# Rattus norvegicus Alkbh6, Probable RNA/DNA demethylase ALKBH6

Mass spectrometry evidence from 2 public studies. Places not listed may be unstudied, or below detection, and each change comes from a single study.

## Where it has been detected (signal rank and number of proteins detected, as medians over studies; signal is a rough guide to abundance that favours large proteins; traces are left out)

- INS-1E cells	rank 6100 of 10000 (1 study)

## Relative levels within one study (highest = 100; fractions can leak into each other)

- fractions of INS-1E cells: cytoplasm 100, whole 22

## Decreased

- angiotumoroid (tumor cells plus microvascular fragments) vs microvascular fragment spheroid, in angiotumoroids of primary rat breast tumor cells co-cultured with adipose-derived microvascular fragments in low-attachment culture vs spheroids of rat adipose-derived microvascular fragments grown in low-attachment culture: quantified only in MVF spheroid (n=4)

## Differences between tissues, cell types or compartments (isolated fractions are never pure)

- cytoplasm vs total lysate, in Rattus norvegicus INS-1E cells: 2.9x higher (n=3)